Glycine max 40S ribosomal protein S17 (I1JGK9)

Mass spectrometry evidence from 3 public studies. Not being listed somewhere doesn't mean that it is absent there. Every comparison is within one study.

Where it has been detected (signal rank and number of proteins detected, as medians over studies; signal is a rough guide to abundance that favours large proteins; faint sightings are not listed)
• seed | rank 580 of 3500 (1 study)
• leaf | rank 1200 of 7200 (1 study)
• alternative protein food | rank 1100 of 4300 (1 study)